# Cpne8 Copine-8 in Mus musculus [Q9DC53]

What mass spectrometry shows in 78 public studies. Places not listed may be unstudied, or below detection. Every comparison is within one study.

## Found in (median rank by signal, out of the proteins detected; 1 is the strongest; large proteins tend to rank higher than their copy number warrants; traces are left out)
kidney glomerulus — #880 of 8800 (1 study)
pancreatic epithelial cells — #730 of 5400 (1 study)
thoracic aorta — #2100 of 7900 (1 study)
J774A.1 cells — #2300 of 5900 (1 study)
N9 microglia — #2400 of 6300 (1 study)
pancreatic cancer cells — #2600 of 7100 (1 study)
cortical GFP-negative cells — #1800 of 3200 (1 study)
glomeruli — #3200 of 9700 (1 study)
KP-1 cells — #2100 of 3600 (1 study)
pancreatic cancer organoids — #2600 of 5100 (1 study)
liver-recruited macrophages — #2500 of 4600 (1 study)
hippocampal neurons — #3400 of 8000 (1 study)
hepatocytes — #3400 of 7700 (2 studies, 1900 to 4900)
nucleus pulposus — #2500 of 4300 (1 study)
fibroblasts — #3500 of 7900 (1 study)
cortical astrocytes — #3200 of 6500 (1 study)
cortical neurons — #2900 of 5400 (4 studies, 970 to 4400)
KPK cells — #2400 of 3700 (1 study)
striatum — #3700 of 7800 (3 studies, 250 to 3800)
frontal cortex — #3100 of 5400 (2 studies, 2600 to 3500)
liver — #4200 of 9600 (2 studies, 1100 to 7200)
hippocampus — #3700 of 7300 (5 studies, 3200 to 4300)
spinal cord neural stem cells — #3200 of 5400 (1 study)
prefrontal cortex — #3300 of 5600 (2 studies, 2300 to 4400)
NIH-3T3 cells — #3300 of 4900 (1 study)
cerebral cortex — #3900 of 6800 (4 studies, 2100 to 4400)
spinal cord stem cell cultures — #4200 of 7700 (1 study)
podocytes — #4200 of 7400 (1 study)
brain — #4300 of 7700 (8 studies, middle half 2800 to 5400)
liver sinusoidal endothelial cells — #4000 of 6500 (1 study)
RAW264.7 cells — #3900 of 6200 (1 study)
embryonic fibroblasts — #4500 of 8200 (5 studies, 1500 to 6000)
primary neurons — #4900 of 9200 (1 study)
lung — #4600 of 7900 (5 studies, 920 to 5600)
glomerulus — #4200 of 6300 (1 study)
peritoneal macrophages — #4400 of 6800 (1 study)
NSC-34 cells — #4200 of 6300 (1 study)
Hepa 1-6 cells — #4800 of 7800 (1 study)
subcutaneous adipose tissue — #5100 of 8700 (1 study)
hepatoma cells — #5100 of 8600 (1 study)
testis — #5100 of 8400 (3 studies, 1700 to 6400)
C2C12 cells — #4900 of 7200 (1 study)
visceral adipose tissue — #5400 of 8700 (1 study)
gonadal white adipocytes — #5100 of 7600 (1 study)
kidney — #5600 of 8700 (2 studies, 4200 to 7000)
dorsal root ganglion — #5700 of 8800 (2 studies, 5200 to 6200)
retina — #5400 of 7700 (1 study)

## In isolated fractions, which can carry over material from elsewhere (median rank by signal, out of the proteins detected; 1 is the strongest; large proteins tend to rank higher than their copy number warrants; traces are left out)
striatum, synaptosomes — #190 of 7800 (1 study)
RAW264.7 osteoclast-like cells, extracellular vesicles — #100 of 610 (1 study)
4T1 cells, microvesicles — #110 of 460 (1 study)
bone marrow, cytoplasm — #570 of 8000 (1 study)
dermal microvascular endothelial cells, extracellular vesicles — #640 of 3300 (1 study)
bone marrow, membranes — #1200 of 8900 (1 study)
brain endothelial cells, extracellular vesicles — #1300 of 4900 (1 study)

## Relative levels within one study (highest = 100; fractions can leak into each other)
sciatic nerve 100, paw skin 54, dorsal root ganglion 43, dorsal spinal cord 33
septum 100, olfactory bulb 76, hippocampus 65, frontal cortex 63, down to cerebellum 32
fractions of 4T1 cells: small extracellular vesicles 100, motile vesicles 13, 2800 g pellet 12, large extracellular vesicles 12, down to blebbisomes 5

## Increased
CYLD-deficient vs wild-type, day 4 of reprogramming, in mouse embryonic fibroblasts and early iPSC colonies during reprogramming with Yamanaka factors: 1.5× (n=3)
LPS vs untreated, in ROSA control knockout cells, in RAW264.7-Dox-Cas9 mouse macrophage cells with Cas9 induced by doxycycline: 1.7× (n=3)

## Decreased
4 weeks vs 1 week of age, in brain of C57BL/6J mice: 1.7× (n=9)
medium from Atg7 knockout adipocytes vs medium from wild type adipocytes, both on high-fat diet, in medium conditioned for 24 h by gonadal white adipose tissue adipocytes from high-fat-diet-fed mice: 2.2× (n=4)
6-AN/Cys@ZIF-8 (24 h) vs untreated, in mouse Hepa1-6 hepatoma cells: 2× (n=4)
Kras G12D induction (doxycycline 24 h) vs uninduced, in mouse iKras pancreatic ductal adenocarcinoma cells: 2.2× (n=2)
Slc33a1 knockout with empty vector vs Slc33a1 cDNA add-back, in Slc33a1 knockout KPK mouse lung cancer cells: 1.7× (n=3)

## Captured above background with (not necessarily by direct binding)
PSD95 intrabody-TurboID vs control TurboID, wild-type mice, 1 month, in biotinylated proteins captured from hippocampal CA1 pyramidal neurons of mice: 4.1× (n=4)
PSD95 intrabody-TurboID vs control TurboID, AppNL-G-F mice, 1 month, in biotinylated proteins captured from hippocampal CA1 pyramidal neurons of mice: 4.1× (n=4)
PSD95 intrabody-TurboID vs control TurboID, wild-type mice, 6 months, in biotinylated proteins captured from hippocampal CA1 pyramidal neurons of mice: 3.9× (n=4)
PSD95 intrabody-TurboID vs control TurboID, AppNL-G-F mice, 6 months, in biotinylated proteins captured from hippocampal CA1 pyramidal neurons of mice: 3.6× (n=4); this study has 3 more such comparisons

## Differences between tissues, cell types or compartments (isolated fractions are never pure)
MoVes vs small EVs, in extracellular vesicles from mouse 4T1 breast cancer cells: 6.7× lower (n=3)
brain capillary fraction vs whole brain lysate, in Mus musculus: 1.7× lower (n=4)
cerebellum vs frontal cortex, in Mus musculus: 2× lower (n=8)

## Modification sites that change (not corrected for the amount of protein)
Y18 phosphotyrosine (Q9DC53): Fgfr2 lacking exon 18 vs full-length Fgfr2, in mouse NMuMG mammary epithelial cells stably expressing the indicated construct: 2× higher (n=3)